# Gamma-glutamylcyclotransferase (GGCT) in Bos taurus

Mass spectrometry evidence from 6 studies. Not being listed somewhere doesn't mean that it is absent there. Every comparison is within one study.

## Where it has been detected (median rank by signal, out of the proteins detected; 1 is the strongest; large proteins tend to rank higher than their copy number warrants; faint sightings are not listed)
• rumen wall: rank 360 of 560 (1 study)
• blastocyst: rank 1000 of 2300 (1 study)
• kidney: rank 1900 of 5200 (1 study)
• testis: rank 1800 of 4400 (1 study)
• rumen epithelium: rank 2000 of 3000 (1 study)

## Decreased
• conventional differentiation medium vs undifferentiated myoblasts in myoblast medium — primary bovine myoblast lines derived from skeletal muscle and expanded in culture — 1.5x (n=2)